# DNA-binding transcriptional regulator KdgR (kdgR) in Yersinia pestis

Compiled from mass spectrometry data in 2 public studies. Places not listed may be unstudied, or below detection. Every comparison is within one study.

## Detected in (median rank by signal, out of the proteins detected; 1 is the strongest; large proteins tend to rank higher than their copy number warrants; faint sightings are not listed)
- cultured cells [rank 210 of 1600 (1 study)]
- flea proventriculus (Yersinia pestis with Xenopsylla cheopis) [rank 460 of 1300 (1 study)]

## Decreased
- hdfR deletion vs wild type, grown at 21 °C — Yersinia pestis KIM10+ grown in LB broth at 21 °C to mid-exponential phase — 1.5-fold (n=5)
- hdfR deletion vs wild type, grown at 37 °C — Yersinia pestis KIM10+ grown in LB broth at 37 °C to mid-exponential phase — 1.8-fold (n=5)